Gallus gallus HMBS (Hydroxymethylbilane synthase)

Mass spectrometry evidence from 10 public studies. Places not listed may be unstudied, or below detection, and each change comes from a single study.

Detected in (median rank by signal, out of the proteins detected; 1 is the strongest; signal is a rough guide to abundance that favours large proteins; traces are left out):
- embryonic fibroblasts  #670 of 2300 (1 study)
- chondrogenic micromass culture  #1100 of 5900 (1 study)
- DT40 cells  #1100 of 5100 (2 studies, 530 to 1700)
- midbrain  #1400 of 5800 (1 study)
- skeletal muscle  #590 of 1000 (1 study)
- liver  #1300 of 3300 (2 studies, 420 to 2200)
- brain  #2400 of 6300 (1 study)
- bursa of Fabricius (Gallus gallus with Reticuloendotheliosis virus)  #2400 of 5600 (1 study)

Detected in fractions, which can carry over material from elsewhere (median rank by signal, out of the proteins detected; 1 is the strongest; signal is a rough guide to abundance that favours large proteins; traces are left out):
- DT40 cells, chromatin  #850 of 4200 (1 study)

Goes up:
- chondrogenic micromass cultures from chicken embryonic limb bud chondroprogenitor cells | day 15 vs day 1 of chondrogenic culture | 1.6x (n=3)

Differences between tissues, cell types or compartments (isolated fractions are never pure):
- Gallus gallus embryo cells | migrasomes (collagen) vs cell body | 1.4x lower (n=3)
- Gallus gallus embryo cells | migrasomes (trypsin) vs cell body | 1.3x lower (n=2)